**Trypanosoma cruzi C4B63_23g130, fumarate hydratase**

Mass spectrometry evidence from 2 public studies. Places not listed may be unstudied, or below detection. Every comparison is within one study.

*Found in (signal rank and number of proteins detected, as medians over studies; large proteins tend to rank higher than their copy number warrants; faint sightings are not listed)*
* cultured cells (Trypanosoma cruzi with Rattus norvegicus): rank 920 of 3100 (1 study)
* cultured cells: rank 1100 of 3200 (1 study)

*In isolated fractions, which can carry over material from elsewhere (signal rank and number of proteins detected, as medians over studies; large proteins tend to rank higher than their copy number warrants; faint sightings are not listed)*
* cultured cells, soluble fraction: rank 460 of 2000 (1 study)

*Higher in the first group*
* metacyclic trypomastigotes vs epimastigotes — Trypanosoma cruzi Sylvio X10 metacyclic trypomastigotes purified from culture vs Trypanosoma cruzi Sylvio X10 epimastigotes from axenic culture — 5.8-fold (n=4)
* cell-derived trypomastigotes vs epimastigotes — Trypanosoma cruzi Sylvio X10 cell culture-derived trypomastigotes from infected H9-C2 cardiomyocyte cultures vs Trypanosoma cruzi Sylvio X10 epimastigotes from axenic culture — 3.8-fold (n=4)